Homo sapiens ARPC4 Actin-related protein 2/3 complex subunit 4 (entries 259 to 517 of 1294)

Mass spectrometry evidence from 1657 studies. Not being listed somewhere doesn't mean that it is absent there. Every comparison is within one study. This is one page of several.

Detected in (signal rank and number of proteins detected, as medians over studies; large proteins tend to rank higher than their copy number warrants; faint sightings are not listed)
- KM12 cells	#440 of 5500 (2 studies, 350 to 520)
- iPSC-derived cardiomyocyte differentiation culture	#390 of 4400 (1 study)
- A2780 cells	#460 of 6100 (4 studies, 250 to 1300)
- skin-derived mast cells	#380 of 4100 (1 study)
- peripheral blood leukemia cells	#440 of 5600 (3 studies, 290 to 620)
- alveoli	#220 of 1400 (1 study)
- CD34+ hematopoietic stem/progenitor cells	#500 of 7000 (1 study)
- PL-21 cells	#450 of 5700 (1 study)
- QBI-293 cells	#500 of 7000 (1 study)
- HEK293 Flp-In cells	#550 of 8400 (1 study)
- THP-1 macrophages (Homo sapiens with Vaccinia virus)	#510 of 7200 (1 study)
- skin	#300 of 2400 (14 studies, middle half 190 to 440)
- HCC1937 cells	#380 of 4100 (1 study)
- umbilical cord blood	#280 of 2200 (1 study)
- SH-SY5Y cells	#510 of 7100 (15 studies, middle half 360 to 730)
- ChiPS4 cells	#380 of 3900 (1 study)
- SD-1 cells	#460 of 5700 (1 study)
- head and neck squamous cell carcinoma tumor	#580 of 9200 (1 study)
- bronchial epithelial cells (Homo sapiens with Severe acute respiratory syndrome coronavirus 2)	#450 of 5400 (1 study)
- WI-38 cells	#310 of 2500 (1 study)
- NT2 cells	#480 of 6100 (2 studies, 250 to 700)
- OCI-AML5 cells	#470 of 5900 (1 study)
- CD8+ T cell clones	#330 of 2800 (1 study)
- Flp-In 293 cells	#540 of 7700 (1 study)
- OCI-AML2 cells	#480 of 6100 (1 study)
- blastocyst	#470 of 5800 (1 study)
- EA.hy926 cells	#550 of 7900 (2 studies, 320 to 790)
- THP-1 cells (Homo sapiens with Mycobacterium marinum)	#340 of 3100 (1 study)
- mesenchymal stem cells	#430 of 4800 (4 studies, 190 to 660)
- KGN cells	#400 of 4100 (3 studies, 300 to 470)
- sputum	#240 of 1400 (4 studies, 170 to 310)
- HUVEC-CS cells	#490 of 5900 (1 study)
- RMG-1 cells	#320 of 2500 (1 study)
- lung	#360 of 3200 (10 studies, middle half 320 to 770)
- esophageal epithelium	#320 of 2500 (1 study)
- skin fibroblasts	#390 of 3800 (7 studies, 110 to 980)
- 143B cells	#430 of 4500 (1 study)
- MNT-1 cells	#490 of 5800 (2 studies, 180 to 800)
- LOUCY cells	#390 of 3600 (1 study)
- trigeminal ganglion	#310 of 2300 (1 study)
- RT-112 cells	#330 of 2600 (2 studies, 150 to 510)
- cancer-associated fibroblasts	#540 of 6700 (2 studies, 160 to 910)
- RPTEC/TERT1 cells	#380 of 3300 (2 studies, 370 to 390)
- intervertebral disc	#240 of 1400 (1 study)
- RD cells	#580 of 7700 (2 studies, 240 to 920)
- Mast97 cells	#620 of 8700 (1 study)
- Flp-In T-REx 293 cells	#600 of 8300 (1 study)
- drain fluid	#260 of 1500 (1 study)
- foreskin fibroblasts	#360 of 3000 (3 studies, 360 to 1200)
- small intestine epithelium	#200 of 890 (1 study)
- dental plaque (microbial community with Homo sapiens)	#330 of 2500 (1 study)
- DKFZ-BT40 cells	#500 of 5600 (1 study)
- ML-2 cells	#510 of 5800 (1 study)
- exocrine pancreas	#510 of 5800 (2 studies, 280 to 740)
- tumor interstitial fluid	#250 of 1400 (2 studies, 240 to 260)
- synovial fibroblasts	#520 of 6000 (1 study)
- substantia nigra	#380 of 3200 (4 studies, 260 to 670)
- urinary bladder	#370 of 3100 (2 studies, 200 to 550)
- U1 cells (Homo sapiens with Human immunodeficiency virus 1)	#540 of 6400 (1 study)
- NB4 cells	#480 of 4900 (2 studies, 370 to 580)
- colon	#400 of 3500 (10 studies, middle half 320 to 620)
- iPSC-derived astrocytes (Homo sapiens with JC polyomavirus)	#590 of 7600 (1 study)
- MDA-MB-415 cells	#430 of 4000 (1 study)
- middle temporal gyrus	#390 of 3200 (1 study)
- tear fluid	#330 of 2400 (7 studies, 220 to 530)
- honeycomb cyst airway	#410 of 3500 (1 study)
- Hs68 cells	#230 of 1200 (1 study)
- MD55A3 cells	#600 of 7700 (1 study)
- cultured cancer cells	#630 of 8300 (1 study)
- UMRC-2 cells	#340 of 2400 (1 study)
- A1847 cells	#460 of 4400 (1 study)
- endometrial organoids	#230 of 1100 (1 study)
- cerebral cortex	#480 of 4600 (6 studies, 110 to 2100)
- peripheral blood leukocytes	#450 of 4100 (1 study)
- MAST109 cells	#660 of 8700 (1 study)
- MCF10A cells	#410 of 3400 (11 studies, middle half 300 to 510)
- HT-1080 cells	#480 of 4600 (4 studies, 210 to 570)
- PLB-985 cells	#540 of 5900 (1 study)
- SKOV3-IP1 cells	#570 of 6300 (1 study)
- OCI cells	#380 of 2900 (1 study)
- iPSC-derived midbrain progenitor cells	#580 of 6700 (1 study)
- decidua	#310 of 1900 (1 study)
- cardiac organoids	#520 of 5200 (2 studies, 390 to 650)
- SK-OV-3 cells	#480 of 4400 (4 studies, 100 to 1000)
- BJ-5ta cells	#580 of 6400 (1 study)
- Jurkat cells	#540 of 5600 (19 studies, middle half 380 to 910)
- esophagus	#380 of 2800 (6 studies, 180 to 1000)
- placenta	#290 of 1600 (3 studies, 160 to 500)
- LM3 cells	#530 of 5300 (1 study)
- HAP1 cells	#610 of 7000 (12 studies, middle half 500 to 1400)
- N/TERT keratinocytes	#500 of 4700 (1 study)
- iPSC-derived cardioids	#500 of 4600 (1 study)
- OE19 cells	#420 of 3200 (1 study)
- adipose-derived stem cells	#410 of 3100 (1 study)
- tear fluid and conjunctival cells	#240 of 1100 (1 study)
- high-grade glioma	#440 of 3500 (2 studies, 310 to 560)
- HMy2.C1R cells	#650 of 7700 (1 study)
- HSC-6 cells	#420 of 3200 (1 study)
- KCNR cells	#700 of 8700 (1 study)
- podocytes	#390 of 2700 (2 studies, 380 to 390)
- prostate	#380 of 2500 (4 studies, 230 to 790)
- NB1 cells	#680 of 8300 (2 studies, 180 to 1200)
- glioma stem cells	#640 of 7000 (3 studies, 430 to 720)
- RPE1 cells	#420 of 3000 (5 studies, 310 to 550)
- ReN-derived astrocytes	#370 of 2300 (1 study)
- ventricular zone	#390 of 2600 (1 study)
- HepG2 cells	#600 of 6200 (19 studies, middle half 440 to 950)
- U-87 MG cells	#550 of 5200 (4 studies, 340 to 850)
- pelvis bone marrow	#560 of 5500 (1 study)
- sensorimotor cortex	#430 of 3200 (1 study)
- brain organoids (Homo sapiens with Oropouche virus)	#550 of 5200 (1 study)
- medulloblastoma	#670 of 7700 (2 studies, 420 to 920)
- epidermis	#350 of 2100 (4 studies, 170 to 520)
- anus	#390 of 2600 (1 study)
- Panc-1 cells	#560 of 5300 (7 studies, 190 to 1100)
- mesangial cells	#640 of 6800 (1 study)
- epidermal keratinocytes	#420 of 2900 (3 studies, 170 to 500)
- iPSC-derived myoblasts	#590 of 5700 (1 study)
- cerebral organoids	#590 of 5700 (8 studies, middle half 340 to 750)
- kidney	#430 of 3100 (8 studies, middle half 380 to 480)
- NCI-H292 cells	#350 of 2000 (1 study)
- COR-L24 cells	#720 of 8500 (1 study)
- olfactory bulb	#430 of 3000 (2 studies, 270 to 600)
- paraganglioma	#460 of 3500 (1 study)
- SiHa cells (Homo sapiens with Human papillomavirus type 16)	#500 of 3900 (1 study)
- RS4;11 cells	#600 of 5800 (1 study)
- 1321N1 cells	#820 of 11000 (1 study)
- OVCAR-3 cells	#680 of 7300 (3 studies, 260 to 1300)
- air-liquid interface bronchial epithelial cultures (Homo sapiens with Rhinovirus C)	#350 of 1900 (1 study)
- H292 cells	#330 of 1700 (1 study)
- endometrium	#510 of 4000 (1 study)
- surgical drain fluid	#330 of 1700 (1 study)
- distal colon	#320 of 1600 (1 study)
- AsPC-1 cells	#510 of 4000 (3 studies, 490 to 1700)
- occipital cortex	#500 of 3800 (1 study)
- Tig120 fibroblasts	#480 of 3500 (1 study)
- PC-3 cells	#620 of 5800 (10 studies, middle half 490 to 940)
- primary hepatocytes	#570 of 4900 (3 studies, 520 to 1000)
- MEG-01 cells	#700 of 7300 (2 studies, 180 to 1200)
- bronchial epithelial cells	#500 of 3700 (3 studies, 360 to 820)
- Merkel cell carcinoma xenograft tumor (Homo sapiens with Mus musculus)	#860 of 11000 (1 study)
- MIA PaCa-2 cells	#600 of 5100 (13 studies, middle half 500 to 860)
- pheochromocytoma cells	#500 of 3600 (1 study)
- CuFi-5 cells	#510 of 3700 (1 study)
- pancreatic islets	#610 of 5200 (2 studies, 250 to 970)
- SUM159PT cells	#630 of 5600 (6 studies, 200 to 1900)
- MCF7 cells	#550 of 4200 (35 studies, middle half 370 to 860)
- differentiated SH-SY5Y cells	#310 of 1300 (1 study)
- OSU-CLL cells	#250 of 840 (1 study)
- proximal colon	#330 of 1600 (1 study)
- CD34+ bone marrow cells	#540 of 4100 (1 study)
- NCI-H1975 cells	#630 of 5500 (2 studies, 530 to 730)
- hippocampus	#550 of 4100 (4 studies, 260 to 900)
- HBEC3-KT cells	#580 of 4600 (1 study)
- T-REx-293 cells	#720 of 7100 (2 studies, 650 to 790)
- small airway	#440 of 2600 (1 study)
- KG-1 cells	#670 of 6000 (1 study)
- BEAS-2B cells	#430 of 2500 (3 studies, 140 to 520)
- HL-60 cells	#530 of 3800 (5 studies, 50 to 890)
- OCI-AML3 cells	#570 of 4300 (3 studies, 260 to 2300)
- KG-1a cells	#660 of 6000 (1 study)
- HT-29 cells	#730 of 7100 (6 studies, 180 to 2400)
- pancreatic duct-like organoids	#560 of 4200 (1 study)
- peripheral blood AML blasts	#650 of 5500 (1 study)
- dermal interstitial fluid	#310 of 1300 (1 study)
- ACHN cells	#510 of 3400 (1 study)
- carotid atherosclerotic plaque	#480 of 3000 (2 studies, 220 to 750)
- endometrial stromal cells	#310 of 1300 (1 study)
- OECM-1 cells	#720 of 6700 (1 study)
- SK-N-BE(2)-C cells	#600 of 4700 (1 study)
- A549 cells (Homo sapiens with Influenza A virus)	#740 of 7100 (4 studies, 580 to 1400)
- 3D bone model	#510 of 3300 (1 study)
- prefrontal cortex	#360 of 1600 (3 studies, 260 to 1100)
- BT-20 cells	#690 of 6000 (2 studies, 230 to 1100)
- PANC-1 and stellate cell co-culture	#420 of 2200 (1 study)
- upper respiratory tract swabs (Homo sapiens with Severe acute respiratory syndrome coronavirus 2)	#310 of 1200 (1 study)
- HLE-B3 cells	#600 of 4600 (1 study)
- A549-ACE2 cells	#650 of 5400 (2 studies, 330 to 980)
- terminal ileum	#350 of 1500 (1 study)
- temporal lobe	#550 of 3800 (1 study)
- SF188 cells	#470 of 2800 (1 study)
- fibroblasts	#680 of 5700 (6 studies, 100 to 3200)
- CHLA-266 cells	#470 of 2700 (1 study)
- induced pluripotent stem cells	#760 of 7200 (19 studies, middle half 510 to 1100)
- SK-MEL-28 cells	#750 of 7000 (2 studies, 550 to 960)
- HMC3 cells	#820 of 8100 (2 studies, 250 to 1400)
- B-ALL cells	#390 of 1800 (1 study)
- MRC-5 cells	#540 of 3500 (3 studies, 530 to 1300)
- A549-ACE2 cells (Homo sapiens with Severe acute respiratory syndrome coronavirus 2)	#670 of 5400 (2 studies, 350 to 990)
- SUP-T1 cells	#470 of 2700 (2 studies, 290 to 660)
- A549 cells (Homo sapiens with Influenza B virus)	#670 of 5300 (1 study)
- BT-474 cells	#700 of 5800 (4 studies, 280 to 1700)
- TT cells	#820 of 8100 (1 study)
- ovary	#550 of 3600 (2 studies, 470 to 630)
- ECRF24 cells	#530 of 3300 (1 study)
- seminal vesicle	#390 of 1800 (1 study)
- 22Rv1 cells	#660 of 5100 (8 studies, middle half 390 to 1300)
- ARPE-19 cells	#750 of 6600 (2 studies, 160 to 1300)
- saliva (microbial community with Homo sapiens)	#310 of 1100 (1 study)
- glomerulus	#350 of 1400 (5 studies, 320 to 630)
- maternal-fetal contact region	#320 of 1200 (1 study)
- A549 cells	#730 of 6200 (31 studies, middle half 500 to 1200)
- skeletal muscle myotubes	#540 of 3400 (2 studies, 160 to 930)
- SW1990 cells	#780 of 7000 (1 study)
- patient-derived glioblastoma cells	#600 of 4100 (1 study)
- tumor pericytes	#700 of 5600 (1 study)
- hESC-derived organoids	#790 of 7200 (1 study)
- JeKo-1 cells	#700 of 5500 (1 study)
- ascending colon	#450 of 2300 (1 study)
- neural progenitor cells	#640 of 4700 (4 studies, 480 to 1100)
- midbrain organoids	#620 of 4400 (2 studies, 480 to 770)
- Calu-3 cells (Homo sapiens with Severe acute respiratory syndrome coronavirus 2)	#810 of 7400 (3 studies, 360 to 1700)
- gingiva	#360 of 1400 (1 study)
- LN-18 cells	#450 of 2300 (1 study)
- H4 cells	#680 of 5100 (1 study)
- anterior lens capsule	#700 of 5500 (1 study)
- HFE145 cells	#460 of 2400 (1 study)
- AC16 cells (Homo sapiens with Severe acute respiratory syndrome coronavirus 2)	#630 of 4400 (1 study)
- OVCAR-8 cells	#740 of 6000 (3 studies, 410 to 2100)
- Huh-7 Lunet cells	#500 of 2700 (1 study)
- MelJuSo cells	#680 of 5000 (2 studies, 620 to 750)
- A375 cells	#730 of 5800 (15 studies, middle half 600 to 980)
- HPAF-II cells	#600 of 3800 (2 studies, 360 to 830)
- cerebellum	#590 of 3700 (5 studies, 380 to 1200)
- skull bone marrow	#640 of 4300 (1 study)
- LN-229 cells	#430 of 2000 (2 studies, 370 to 490)
- cytotrophoblast progenitor cells	#520 of 2900 (1 study)
- SK-N-SH cells (Homo sapiens with Severe acute respiratory syndrome coronavirus 2)	#660 of 4600 (1 study)
- granulosa cells	#610 of 4000 (4 studies, 220 to 1400)
- parietal cortex	#590 of 3700 (1 study)
- SCC-25 cells	#560 of 3300 (1 study)
- abdominal aorta	#240 of 600 (1 study)
- enteroids	#780 of 6300 (1 study)
- HEL92.1.7 cells	#750 of 5800 (1 study)
- meibomian gland carcinoma cells	#600 of 3800 (1 study)
- DKFZ-BT66 cells	#740 of 5700 (1 study)
- BJ fibroblasts	#490 of 2500 (1 study)
- CHME3 cells	#610 of 3800 (1 study)
- NLF cells	#590 of 3600 (1 study)
- pericytes	#800 of 6500 (1 study)
- ME-1 cells	#750 of 5800 (1 study)
- subcutaneous adipose tissue	#550 of 3100 (4 studies, 380 to 930)
- H4 neuroglioma cells	#580 of 3500 (1 study)
- diffuse intrinsic pontine glioma cells	#510 of 2600 (1 study)
- SW620 cells	#810 of 6500 (5 studies, 270 to 910)
- ovarian carcinoma	#660 of 4400 (1 study)
- intestinal epithelial cell monolayers	#740 of 5500 (1 study)
- A-498 cells	#730 of 5300 (2 studies, 550 to 920)
- glioblastoma	#590 of 3400 (8 studies, middle half 310 to 840)
- kidney organoids	#620 of 3800 (2 studies, 600 to 640)
- gastric cancer cell lines	#870 of 7500 (1 study)
- colon organoids	#580 of 3300 (3 studies, 310 to 580)
- exocrine pancreas parenchyma	#500 of 2500 (1 study)
- LS174T cells	#700 of 4700 (2 studies, 470 to 920)
- T-ALL cells	#700 of 4800 (2 studies, 170 to 1200)
- amnion	#470 of 2100 (1 study)
- pancreatic neuroendocrine neoplasm	#850 of 7000 (1 study)
- alveolar type 2 epithelial cells	#520 of 2600 (1 study)
- iPSC-derived cardiomyocytes	#700 of 4600 (8 studies, middle half 550 to 830)